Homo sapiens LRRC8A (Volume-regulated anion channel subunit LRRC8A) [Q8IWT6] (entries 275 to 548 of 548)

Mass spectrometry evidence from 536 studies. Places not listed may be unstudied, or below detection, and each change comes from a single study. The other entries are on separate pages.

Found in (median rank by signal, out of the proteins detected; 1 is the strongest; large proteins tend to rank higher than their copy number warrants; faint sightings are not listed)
- soleus muscle [rank 3700 of 5800 (1 study)]
- dermal fibroblasts [rank 3800 of 6100 (4 studies, 2500 to 4800)]
- HFFF2 cells [rank 4000 of 6700 (1 study)]
- A431 cells [rank 4400 of 8000 (2 studies, 4100 to 4700)]
- A549 cells (Homo sapiens with Simian adenovirus Y25 with Severe acute respiratory syndrome coronavirus 2) [rank 4000 of 6400 (1 study)]
- PANC-1 cells [rank 3800 of 5900 (1 study)]
- LS1034 cells [rank 4400 of 7900 (1 study)]
- Panc 10.05 cells [rank 3700 of 5500 (1 study)]
- pericytes (Homo sapiens with Severe acute respiratory syndrome coronavirus 2) [rank 4000 of 6500 (1 study)]
- microglia [rank 4300 of 7200 (1 study)]
- left ventricle [rank 4100 of 6700 (2 studies, 4100 to 4200)]
- pericytes (Homo sapiens with Human immunodeficiency virus 1 with Severe acute respiratory syndrome coronavirus 2) [rank 4100 of 6500 (1 study)]
- HaCaT cells (Homo sapiens with Human alphaherpesvirus 1) [rank 3800 of 5800 (1 study)]
- liver spheroids [rank 3900 of 5900 (1 study)]
- PEO1 cells [rank 4000 of 6300 (1 study)]
- blastocyst [rank 3900 of 5800 (1 study)]
- BLM cells [rank 4500 of 7700 (1 study)]
- NCI-H292 cells [rank 3900 of 6000 (1 study)]
- pancreas [rank 4100 of 6400 (1 study)]
- exocrine pancreas parenchyma [rank 4000 of 5900 (1 study)]
- peripheral blood mononuclear cells [rank 4100 of 6300 (1 study)]
- SH-SY5Y cells [rank 4500 of 7500 (11 studies, middle half 3600 to 4800)]
- jejunal enteroids [rank 4200 of 6700 (1 study)]
- SK-BR-3 cells [rank 3900 of 5600 (1 study)]
- Ewing sarcoma xenograft tumors (Homo sapiens with Mus musculus) [rank 3900 of 5600 (1 study)]
- patient-derived tumoroids [rank 4200 of 6600 (1 study)]
- H1299 cells [rank 4500 of 7500 (2 studies, 4500 to 4600)]
- intestinal organoid monolayers (Homo sapiens with microbial community) [rank 4200 of 6300 (1 study)]
- HFFF-TERT fibroblasts (Homo sapiens with human cytomegalovirus) [rank 4000 of 5800 (1 study)]
- cortical organoids [rank 4100 of 6100 (1 study)]
- MCF7 and T47D cells [rank 4500 of 7400 (1 study)]
- iPSC-derived cardiac cells [rank 4400 of 6800 (1 study)]
- A-498 cells [rank 4500 of 7400 (1 study)]
- trophectoderm-like cells [rank 4900 of 8600 (1 study)]
- GP2d cells [rank 4200 of 6200 (1 study)]
- breast [rank 4500 of 7300 (1 study)]
- KCNR cells [rank 4900 of 8700 (1 study)]
- lung tumor [rank 4300 of 6600 (2 studies, 4200 to 4400)]
- myocardium [rank 4100 of 6000 (1 study)]
- kidney cortex [rank 4200 of 6200 (1 study)]
- thoracic aorta [rank 4400 of 6800 (1 study)]
- SK-MEL-2 cells [rank 4800 of 8000 (1 study)]
- cancer-associated fibroblasts [rank 4400 of 6700 (2 studies, 4300 to 4500)]
- MAST109 cells [rank 5000 of 8700 (1 study)]
- K029A cells [rank 4400 of 6600 (1 study)]
- HEK293 Flp-In cells [rank 5000 of 8400 (1 study)]
- pancreatic tumor [rank 4900 of 8200 (2 studies, 3900 to 5900)]
- Jurkat cells [rank 4800 of 7700 (5 studies, 3700 to 5700)]
- RC-K8 cells [rank 4800 of 7800 (1 study)]
- MFM223 and MDA-MB-231 cells [rank 4600 of 6900 (1 study)]
- MelJuSo cells [rank 4500 of 6700 (1 study)]
- SEM cells [rank 5000 of 8100 (1 study)]
- enteroids [rank 4400 of 6300 (1 study)]
- SNU-423 cells [rank 4500 of 6600 (1 study)]
- A549-hACE2 cells (Homo sapiens with Severe acute respiratory syndrome coronavirus 2) [rank 4500 of 6700 (1 study)]
- DLD-1 cells [rank 5300 of 8900 (3 studies, 3700 to 5700)]
- NCI-H1975 cells [rank 4900 of 7900 (1 study)]
- A549-hACE2 cells [rank 4600 of 6700 (1 study)]
- SW1463 cells [rank 5200 of 8600 (1 study)]
- MV4-11 cells [rank 4800 of 7400 (3 studies, 4600 to 4900)]
- HAP1 cells [rank 4800 of 7200 (7 studies, 2900 to 5500)]
- fibroblasts (Homo sapiens with human cytomegalovirus) [rank 4600 of 6600 (1 study)]
- Flp-In 293 cells [rank 5000 of 7700 (1 study)]
- embryoid bodies [rank 4900 of 7200 (1 study)]
- Ishikawa cells [rank 4800 of 6800 (1 study)]
- synovial membrane [rank 4800 of 7000 (1 study)]
- WM239A cells [rank 5000 of 7200 (1 study)]
- Mast97 cells [rank 5600 of 8700 (1 study)]
- JJN-3 cells [rank 5500 of 8400 (1 study)]
- cerebral organoids [rank 5200 of 7500 (3 studies, 3400 to 5300)]
- iPSC-derived dopaminergic neurons [rank 5800 of 8800 (1 study)]
- lung [rank 6200 of 9800 (2 studies, 5800 to 6600)]
- Merkel cell carcinoma xenograft tumor (Homo sapiens with Mus musculus) [rank 6500 of 11000 (1 study)]

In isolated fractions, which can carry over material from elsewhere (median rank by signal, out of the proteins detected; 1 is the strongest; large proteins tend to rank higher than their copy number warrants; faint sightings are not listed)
- REH cells, cell surface [rank 120 of 2300 (1 study)]
- BEL-1 cells, cell surface [rank 150 of 2300 (1 study)]
- myeloma cell lines, cell surface [rank 93 of 850 (1 study)]
- B-ALL cell lines, cell surface [rank 90 of 750 (1 study)]
- RS4;11 cells, cell surface [rank 190 of 2600 (1 study)]
- ARH-77 cells, cell surface [rank 190 of 2500 (1 study)]
- pancreatic stellate cells, cell surface [rank 160 of 1800 (1 study)]
- plasma cells, cell surface [rank 240 of 3500 (1 study)]
- SEM cells, cell surface [rank 200 of 2400 (1 study)]
- MIA PaCa-2 cells, cell surface [rank 160 of 1300 (1 study)]
- HF-TERT fibroblasts, cell surface (Homo sapiens with human cytomegalovirus) [rank 180 of 1700 (1 study)]
- OVCAR-8 cells, cell surface [rank 180 of 1300 (1 study)]
- Ewing sarcoma xenograft tumors, plasma membrane (Homo sapiens with Mus musculus) [rank 220 of 1800 (1 study)]
- EBV B lymphoblastoid cells, cell surface [rank 260 of 2700 (1 study)]
- RPMI 8226 cells, cell surface [rank 290 of 2900 (2 studies, 270 to 320)]
- TOM-1 cells, cell surface [rank 260 of 2300 (1 study)]
- KOPN-8 cells, cell surface [rank 260 of 2100 (1 study)]
- L363 cells, cell surface [rank 310 of 3000 (1 study)]
- T128 cells, cell surface [rank 310 of 2800 (1 study)]
- lung adenocarcinoma cell lines, membranes [rank 310 of 2200 (1 study)]
- SUP-B15 cells, cell surface [rank 340 of 2300 (1 study)]
- hippocampus, RIPA buffer extract [rank 460 of 4200 (1 study)]
- A549 cells, early endosomes (Homo sapiens with Influenza A virus) [rank 700 of 7400 (1 study)]
- dermal fibroblasts, extracellular matrix [rank 310 of 1400 (1 study)]
- NLF cells, plasma membrane [rank 600 of 4300 (1 study)]
- AMO-1 cells, cell surface [rank 450 of 2400 (2 studies, 300 to 600)]
- PC-3 cells, membranes [rank 650 of 4600 (1 study)]
- glioblastoma cells, mitochondria-associated membranes [rank 840 of 7500 (1 study)]
- IMR-5 cells, plasma membrane [rank 670 of 4500 (1 study)]
- NB-EBC1 cells, plasma membrane [rank 710 of 5000 (1 study)]
- myoblasts, membranes [rank 560 of 3000 (1 study)]
- SH-SY5Y cells, cell surface [rank 500 of 2300 (1 study)]
- HEK293T cells, lysosomes [rank 530 of 2600 (1 study)]
- retinal pigment epithelium, mitochondria-enriched fraction [rank 690 of 4100 (1 study)]
- MRC-5 cells, membranes [rank 580 of 2800 (1 study)]
- SH-SY5Y cells, plasma membrane [rank 760 of 4600 (1 study)]
- BV-173 cells, cell surface [rank 560 of 2500 (1 study)]
- A549 cells, late endosomes (Homo sapiens with Influenza A virus) [rank 970 of 7200 (1 study)]
- SH-SY5Y cells, mitochondria [rank 630 of 3000 (1 study)]
- HEK293T cells, extracellular vesicles [rank 620 of 2500 (1 study)]
- SK-N-BE(2)-C cells, plasma membrane [rank 860 of 4900 (1 study)]
- brain microvascular endothelial cells, extracellular vesicles [rank 680 of 2900 (1 study)]
- SW480 cells, extracellular vesicles [rank 570 of 2000 (1 study)]
- SK-N-AS cells, plasma membrane [rank 840 of 4400 (1 study)]
- cerebral cortex, synaptoneurosomes [rank 1000 of 5400 (1 study)]
- spinal cord, synaptoneurosomes [rank 1100 of 5500 (1 study)]
- ARPE-19 cells, early endosomes [rank 740 of 2600 (1 study)]
- neuroblastoma xenograft, plasma membrane [rank 960 of 4300 (1 study)]
- NBL-S cells, plasma membrane [rank 1000 of 4800 (1 study)]
- angular gyrus, sarkosyl-insoluble fraction [rank 1500 of 7500 (1 study)]
- angular gyrus, Sarkosyl-soluble fraction [rank 1100 of 4000 (1 study)]
- K562 cells, lysosomes [rank 1100 of 3700 (1 study)]
- rhabdomyosarcoma cells, membranes [rank 1200 of 4500 (1 study)]
- NGP cells, plasma membrane [rank 1400 of 5500 (1 study)]
- HEK293 cells, mitochondria [rank 1500 of 7000 (2 studies, 1000 to 2100)]
- LAPC-4 cells, extracellular vesicles [rank 1400 of 5600 (1 study)]
- metastatic melanoma tissue, extracellular vesicles [rank 1600 of 6000 (1 study)]
- fibroblasts, organelles [rank 1700 of 6700 (1 study)]
- fibroblasts, organelles (Homo sapiens with Murine respirovirus) [rank 1700 of 6700 (1 study)]
- IMR-90 cells, insoluble fraction [rank 2100 of 7300 (1 study)]

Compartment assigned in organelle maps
- plasma membrane [U2OS cells, Flp-In 293 cells, MRC-5 cells, fibroblasts, HCC827 cells, NCI-H322 cells, U251 cells, HEK293 cells, iNeurons, CFBE41o- cells]

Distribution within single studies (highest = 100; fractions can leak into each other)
- upper aerodigestive tract cancer cell lines 100, thyroid cancer cells 73, biliary tract cancer cell lines 59, prostate cancer cell lines 57, down to haematopoietic and lymphoid cancer cell lines 23
- HBMEC/ciB cells plasma membrane 100, hCMEC/D3 cells plasma membrane 69, HBMEC/ciB cells crude membranes 53, hCMEC/D3 cells crude membranes 25
- SUM149PT cells 100, HCC1143 cells 99, BT-20 cells 71, HCC38 cells 63, down to HCC1419 cells 50
- BT-549 cells 100, MDA-MB-231 cells 72, HCC1599 cells 68, HCC2157 cells 63, down to MDA-MB-453 cells 42
- liver sinusoidal endothelial cells 100, hepatic stellate cells 65, Kupffer cells 18, hepatocytes 3
- foreskin fibroblasts 100, embryonic stem cells 83, embryoid bodies 56
- REH cells cell surface 100, BEL-1 cells cell surface 52, SEM cells cell surface 50, TOM-1 cells cell surface 44, down to BV-173 cells cell surface 13
- SU.86.86 cells 100, COR-L24 cells 47, KYSE-270 cells 38, TT cells 2
- fractions of trophectoderm stem cells: extracellular vesicles 100, whole 16
- CAL-33 cells 100, SK-N-AS cells 41, HEK293T cells 26, Jurkat cells 21
- RPE1 cells 100, U2OS cells 70, HCT116 cells 43, HEK293T cells 40
- LPS141 cells 100, SK-MEL-147 cells 60, BLM cells 44, SK-MEL-2 cells 41, down to Jurkat cells 17
- HPAC cells 100, SW1990 cells 45, Panc 10.05 cells 29, PANC-1 cells 28, down to AsPC-1 cells 4
- astrocytes 100, GIN8 cells 75, GIN31 cells 68
- GIN8 cells membranes 100, astrocytes membranes 90, GIN31 cells membranes 50, GIN28 cells membranes 17
- fractions of neural stem cells: nucleus 100, whole 43, cytosol 28
- fractions of HEK293T cells: REEP5-positive ER membrane vesicles 100, microsomes 48, whole 25
- fractions of HEK293T cells: SEC61b-positive ER membrane vesicles 100, microsomes 62, whole 36

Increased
- ZDHHC9 knockdown vs control shRNA [human 143B osteosarcoma cells]: 2.1x (n=3)
- long-term zinc treatment vs untreated [human 22Rv1 prostate cancer cells]: 6.7x (n=3)
- osteogenic induction for 14 days vs growth medium (day 0), mock control cells [human ASC/TERT1 adipose-derived mesenchymal stem cells carrying an empty vector]: 2.1x (n=3)
- 1% O2 vs 20% O2 for 7 days [primary human coronary artery endothelial cells cultured for 7 days]: 1.9x (n=5)
- covalent PIN1 inhibitor CL41 vs DMSO [cultured human cells]: 1.4x (n=2)
- FBL knockdown vs scrambled control, 48 h [cultured human cells]: 1.4x (n=3)
- FBL knockdown vs scrambled control, 96 h [cultured human cells]: 1.6x (n=3)
- hypoxia (1% O2, 1 week) vs normoxia (21% O2) [human HEK293 wild-type cells]: 1.6x (n=3)
- chronic heat stress 39 °C for 1 day vs 37 °C, wild type [human HEK293T cells]: 1.5x (n=3)
- chronic heat stress 39 °C for 4 days vs 37 °C, wild type [human HEK293T cells]: 1.8x (n=3)
- chronic heat stress 39 °C for 4 days vs 37 °C, Hsp90α knockout [human HEK293T cells]: 1.6x (n=3)
- HCMV infection (72 h) vs mock, in wild-type cells [human HFF-1 foreskin fibroblasts]: 1.7x (n=4)
- HCMV infection (72 h) vs mock, in ZAP knockout cells [human HFF-1 foreskin fibroblasts]: 1.5x (n=4)
- 10 mM FAC vs untreated [human Huh7 hepatoma cells]: 1.6x (n=4)
- 10 mM FAC with copper vs untreated [human Huh7 hepatoma cells]: 1.6x (n=4)
- TNFα and IL-1β stimulation (14 days) vs unstimulated [small extracellular vesicles from the supernatant of human iPSC-derived astrocytes]: 1.5x (n=5)
- day 7 of differentiation vs day 0 iPSCs [human Ff-I01 iPSCs differentiated into hepatocyte-like cells in 2D culture]: 1.4x (n=3)
- day 9 of differentiation vs day 0 iPSCs [human Ff-I01 iPSCs differentiated into hepatocyte-like cells in 2D culture]: 1.4x (n=3)
- day 11 of differentiation vs day 0 iPSCs [human Ff-I01 iPSCs differentiated into hepatocyte-like cells in 2D culture]: 1.6x (n=3)
- day 13 of differentiation vs day 0 iPSCs [human Ff-I01 iPSCs differentiated into hepatocyte-like cells in 2D culture]: 2.6x (n=3); this study has 2 more such comparisons
- pitavastatin (24 h) vs DMSO, in BRAF-inhibitor resistant cells [human K029A melanoma cells]: 1.3x (n=3)
- ATP6V1E1 knockdown vs non-targeting control [lysosomes isolated by Lyso-IP from human K562 CRISPRi cells (total lysosomal extract)]: 1.6x (n=3)
- hepatocellular carcinoma tumor vs adjacent non-tumorous liver [immune cell-depleted cell pellets (tumor, hepatocyte and stromal cells) from liver tissue of patients with hepatocellular carcinoma]: 2.5x (n=29)
- day 15 of differentiation vs day 0, wild type [human LUHMES cells differentiated towards neurons in culture]: 2.7x (n=3)
- CL1-5 cell line vs CL1-0 cell line [membrane proteins from human lung adenocarcinoma cell lines]: 1.7x (n=3)
- palbociclib (7 days) vs DMSO, in serum-containing medium [human MDA-MB-231 breast cancer cells]: 1.6x (n=2)
- CAF-induced MDSC vs immature dendritic cells [monocyte-derived myeloid cells from healthy human blood donors]: 2.4x (n=3)
- DOT1L inhibitor plus EZH2 inhibitor vs DMSO [human OCI-Ly8 diffuse large B cell lymphoma cells]: 1.5x (n=4)
- 5 uM brequinar (24 h) vs DMSO [human PaTu-8988T pancreatic cancer cells]: 1.5x (n=3)
- day 8 vs day 0 of neuronal induction, 3D culture [human ReNcell neural stem cells differentiated into neurons]: 1.4x (n=2)
- day 18 vs day 0 of neuronal induction, 3D culture [human ReNcell neural stem cells differentiated into neurons]: 1.6x (n=2)
- retinoic acid in 10% FBS for 6 days vs undifferentiated [human SH-SY5Y neuroblastoma cells]: 2.8x (n=3)
- retinoic acid then retinoic acid plus TPA in 10% FBS for 6 days vs undifferentiated [human SH-SY5Y neuroblastoma cells]: 2.2x (n=3)
- retinoic acid in 3% FBS for 6 days vs undifferentiated [human SH-SY5Y neuroblastoma cells]: 1.8x (n=3)
- acidic pH 6.4 vs pH 7.4, both in hypoxia [human SW1222 colorectal cancer cells]: 1.9x (n=3)
- 20 nm ammonium gold nanoparticles (15 µg/mL, 24 h) vs untreated [undifferentiated human THP-1 monocytic cells]: 1.7x (n=3)
- PMA-differentiated M0 macrophages vs undifferentiated THP-1 monocytes [PMA-differentiated human THP-1 macrophages vs human THP-1 cells]: 2.5x (n=3)
- chloroquine vs untreated, both in MAP1LC3B knockout [small extracellular vesicles from human triple-negative breast cancer cells]: 1.3x (n=2)
- prostratin vs untreated [human U1 promonocytic cells latently infected with HIV-1]: 1.4x (n=3)
- DON plus prostratin vs untreated [human U1 promonocytic cells latently infected with HIV-1]: 1.3x (n=3)
- temozolomide for 6 days vs untreated [human U251 glioblastoma cells under continuous temozolomide treatment]: 1.8x (n=5)
- 1 nM R1881 for 28 h vs DMSO [human VCaP prostate cancer cells after 2 days in hormone-deprived medium]: 1.5x (n=3)

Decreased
- 22Rv1 prostate cancer cells vs benign RWPE-1 cells, both in MEM [human 22Rv1 prostate cancer cells vs human RWPE-1 benign prostate epithelial cells]: 2x (n=3)
- 24 h after induction vs uninduced, both DMSO vehicle [chromatin fraction of human BLaER1 cells]: quantified only in 0 h DMSO (n=3)
- day 70 vs day 0 of differentiation [human cerebral organoids derived from stem cells]: 1.3x (n=4)
- doxycycline-induced anti-PRSS35 shRNA vs anti-PRSS35 shRNA without doxycycline (DMSO) [extracellular matrix purified from cultured human dermal fibroblasts with inducible shRNA, treated with sorbitol]: 1.9x (n=3)
- embryoid bodies vs iPSCs [embryoid bodies differentiated from human hi12 iPSCs vs human hi12 induced pluripotent stem cells]: 1.3x (n=3)
- embryoid body differentiation vs undifferentiated stem cells [embryoid bodies differentiated from human HS980 embryonic stem cells vs human HS980 embryonic stem cells]: 1.5x (n=3)
- ATP5MG-tFT expression vs no fusion protein [human HEK293 Flp-In T-REx cells]: quantified only in no fusion (n=4)
- miR-34a vs negative control siRNA [human HEK293T cells]: 1.4x (n=5)
- PSTK knockout vs wild type [human HT-1080 cells]: 1.9x (n=5)
- PSTK knockout vs wild type, both treated with BSO [human HT-1080 cells]: 2.1x (n=5)
- 25 µM mitragynine (24 h) vs DMSO vehicle [human HT-29 colorectal adenocarcinoma cells]: 1.6x (n=5)
- ionizing radiation-induced senescence vs proliferating cells [human hTERT RPE-1 retinal pigment epithelial cells]: 1.8x (n=4)
- DMAG-17 (3 days) vs untreated [proliferative early-passage human IMR90 lung fibroblasts]: 2.3x (n=3)
- day 8 vs day 0 of neuronal differentiation [H9 human embryonic stem cells differentiating into induced neurons by NGN2 induction]: 1.3x (n=2)
- day 12 vs day 0 of neuronal differentiation [H9 human embryonic stem cells differentiating into induced neurons by NGN2 induction]: 1.4x (n=2)
- basal-out suspension culture vs Matrigel culture, both in differentiation medium for 6 days [human jejunal enteroids derived from adult stem cells]: 1.9x (n=4)
- apical-out suspension culture vs Matrigel culture, both in differentiation medium for 6 days [human jejunal enteroids derived from adult stem cells]: 5.7x (n=4)
- LNCaP prostate cancer cells vs benign RWPE-1 cells, both in MEM [human LNCaP prostate cancer cells vs human RWPE-1 benign prostate epithelial cells]: 4.2x (n=3)
- Melbourne Medium vs conventional DMEM, both in 2D culture [human MDA-MB-231 breast cancer cells]: 1.6x (n=4)
- day 10 vs day 1 of differentiation, with IGF1 [primary human myotubes differentiated in culture from skeletal muscle myoblasts in serum-free medium]: quantified only in +IGF1 day 1 (n=4)
- long-term zinc treatment vs untreated [human PC-3 prostate cancer cells]: 2.6x (n=3)
- fragile X syndrome vs control [neurons differentiated from human pluripotent stem cells]: quantified only in Control (n=4)
- STAU1 knockdown vs control [human RD embryonal rhabdomyosarcoma cells]: 2.2x (n=3)
- 10 µM TBBPA vs DMSO (4 days) [in vitro differentiated human SGBS adipocytes]: 1.6x (n=4)
- 10 µM TCBPA vs DMSO (4 days) [in vitro differentiated human SGBS adipocytes]: 1.6x (n=4)
- rosiglitazone vs DMSO (8 days) [in vitro differentiated human SGBS adipocytes]: 1.9x (n=3)
- 10 µM TBBPA vs DMSO (8 days) [in vitro differentiated human SGBS adipocytes]: 2.2x (n=4)
- 10 µM TCBPA vs DMSO (8 days) [in vitro differentiated human SGBS adipocytes]: 1.6x (n=4)

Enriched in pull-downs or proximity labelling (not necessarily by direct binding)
- wild-type KRAS PhastID pull-down vs no-bait control [PhastID proximity-labeling streptavidin pull-downs from human A549 cells]: quantified only in KRAS WT bait (n=3)
- KRAS G12C PhastID pull-down vs no-bait control [PhastID proximity-labeling streptavidin pull-downs from human A549 cells]: quantified only in KRAS G12C bait (n=3)
- KRAS G12D PhastID pull-down vs no-bait control [PhastID proximity-labeling streptavidin pull-downs from human A549 cells]: quantified only in KRAS G12D bait (n=3)
- anti-PD-L1 proximity biotinylation pull-down vs IgG1 isotype control [streptavidin pull-downs of surface proximity-biotinylated proteins from human BLM melanoma cells]: 3.9x (n=3)
- TMEM126A-Flag pull-down vs wild-type control, digitonin [anti-FLAG pull-downs from human cultured cells]: quantified only in TMEM126A-Flag Dig (n=3)
- modified AMANZI A RNA pull-down vs sense control RNA pull-down [RNA pull-downs from nuclear extract of human cultured cells]: quantified only in AMANZI A modified (n=3)
- unmodified AMANZI A RNA pull-down vs sense control RNA pull-down [RNA pull-downs from nuclear extract of human cultured cells]: quantified only in AMANZI A unmodified (n=3)
- SLC6A8 wild-type pull-down vs GFP alone [Strep-Tactin pull-downs from human HEK293 Jump-In cells expressing Strep-HA tagged bait]: quantified only in SLC6A8 WT (n=2)
- biotinylated glycoproteins vs non-biotinylated background, parental cells [cell surface of human 293T cells]: 280x (n=4)
- biotinylated glycoproteins vs non-biotinylated background, TECPR2 mutant cells [cell surface of human 293T cells]: 270x (n=4)
- anti-AAK1 IP from wild-type vs AAK1 knockout cells [anti-AAK1 immunoprecipitates from human hTERT RPE1 cells]: 150x (n=4)
- 673A-Ald probe pull-down vs DMSO no-probe control [streptavidin pull-downs from human cells with doxycycline-induced NRAS Q61R expression after 14 days of senescence induction]: quantified only in 673A-Ald probe (n=4)
- StcE E447D pull-down vs unenriched lysate [StcE E447D mucin pull-downs from human OVCAR-3 ovarian cancer cell lysate vs human OVCAR-3 ovarian cancer cell lysate]: 150x (n=3)
- endocytosed biotinylated capture vs control capture, hypoxia [streptavidin pull-downs from patient-derived glioblastoma culture U3047MG]: 7.7x (n=3)
- StcE E447D pull-down vs unenriched lysate [StcE E447D mucin pull-downs from human SK-BR-3 breast cancer cell lysate vs human SK-BR-3 breast cancer cell lysate]: 950x (n=3)
- surface-biotinylated capture vs control capture, normoxia [streptavidin pull-downs from human U87MG glioma cells]: quantified only in Surface normoxia (n=3)
- endocytosed biotinylated capture vs control capture, normoxia [streptavidin pull-downs from human U87MG glioma cells]: quantified only in Endocytosed normoxia (n=3)
- ARID1A antibody pull-down vs IgG control [anti-ARID1A co-immunoprecipitations from human UROtsa urothelial cells]: 3.4x (n=3)

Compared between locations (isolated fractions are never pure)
- density fraction 4 (endo-lysosomal-enriched EVs) vs fraction 1 (plasma membrane-enriched EVs) [extracellular vesicles isolated by density gradient from postmortem brain tissue of individuals with Alzheimer's disease]: 1.7x higher (n=8)
- density fraction 8 vs fraction 1 [extracellular vesicles isolated by density gradient from postmortem brain tissue of individuals with Alzheimer's disease]: 2.1x higher (n=5)
- nucleus vs cytosol, resting cells [Homo sapiens CD4+ T cells]: 2.8x higher (n=3)
- membrane/organelle fraction vs cytosol, resting cells [Homo sapiens CD4+ T cells]: 2.5x higher (n=3)
- cultured fibroblasts vs cultured keratinocytes [Homo sapiens]: 3.2x lower (n=5)
- plasma membrane vs crude membrane in HBMEC/ciB cells [Homo sapiens HBMEC/ciB cells]: 1.8x higher (n=3)
- plasma membrane vs crude membrane in hCMEC/D3 cells [Homo sapiens hCMEC/D3 cells]: 2.6x higher (n=3)
- microsomes vs cell lysate [human HEK293T cells expressing cleavable epitope-tagged SEC61b]: 1.6x higher (n=3)
- hepatic stellate cells vs hepatocytes [Homo sapiens]: 24x higher (n=3)
- HUVECs vs iPSCs [Homo sapiens]: 2x higher (n=3)
- KURAMOCHI vs OVSAHO cells [Homo sapiens]: 3.5x lower (n=6)
- liver sinusoidal endothelial cells vs hepatocytes [Homo sapiens]: 36x higher (n=3)
- MoVes vs small EVs [extracellular vesicles from human MDA-MB-231 breast cancer cells]: 1.6x higher (n=3)
- nucleus vs whole cell input [human neural stem cells]: 2.1x higher (n=4)
- nucleus vs cytosol [human neural stem cells]: 3.5x higher (n=4)
- SCC-25 cells vs HSC-6 cells [Homo sapiens]: 4.2x higher (n=3)
- small extracellular vesicles vs cell lysate [human SW480 colorectal cancer cells]: quantified only in SW480 sEV (n=3)
- large extracellular vesicles vs cell lysate [human SW480 colorectal cancer cells]: quantified only in SW480 lEV (n=3)
- small membrane-bound remnants vs cell lysate [human SW480 colorectal cancer cells]: quantified only in SW480 sMB-R (n=3)
- small extracellular vesicles vs cell lysate [human SW620 colorectal cancer cells]: quantified only in SW620 sEV (n=3)
- large extracellular vesicles vs cell lysate [human SW620 colorectal cancer cells]: quantified only in SW620 lEV (n=3)
- small membrane-bound remnants vs cell lysate [human SW620 colorectal cancer cells]: quantified only in SW620 sMB-R (n=3)
- extracellular vesicles vs whole cell lysate [Homo sapiens trophectoderm stem cells]: 6.4x higher (n=6)

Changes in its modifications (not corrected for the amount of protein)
- S193 phosphorylation (Q8IWT6): 30 min anti-IgM stimulation vs unstimulated, both with DMSO solvent [human BL-2 Burkitt lymphoma cells]: 2.2x higher (n=2)
- S199 phosphorylation (Q8IWT6): additional 10% serum (10 min) vs untreated [human SU-DHL-4 cells]: 58x higher (n=4)
- S202 phosphorylation (Q8IWT6): 10% serum (10 min) vs untreated [human HaCaT cells]: 19x higher (n=4)
- S202 phosphorylation (Q8IWT6): cisplatin for 24 h vs untreated, V5 control cells [human OVCAR5 ovarian cancer cells]: quantified only in V5 cisplatin 24h (n=4)
- S217 phosphorylation (Q8IWT6): 30 min anti-IgM stimulation vs unstimulated, both with DMSO solvent [human BL-2 Burkitt lymphoma cells]: 1.4x higher (n=2)
- S217 phosphorylation (Q8IWT6): 10% serum (10 min) vs untreated [human HaCaT cells]: 1.6x higher (n=4)
- S217 phosphorylation (Q8IWT6): Salmonella infection for 2 h vs 30 min [human HCT116 cells]: 1.6x lower (n=3)
- S217 phosphorylation (Q8IWT6): monkeypox virus infection (12 h) vs mock [human foreskin fibroblast HFF-1 cells]: 1.8x higher (n=5)
- S217 phosphorylation (Q8IWT6): calcium ionophore-derived EVs (30 min) vs PBS [human HMEC-1 microvascular endothelial cells]: 1.6x higher (n=3)
- S217 phosphorylation (Q8IWT6): hypoxia and glucose deprivation vs normoxia and glucose-replete [human T24 bladder cancer cells]: 2.4x lower (n=3)
- T215 phosphorylation (Q8IWT6): HBSS starvation (1 h) vs fed DMEM [human A549 cells]: 3.2x higher (n=6)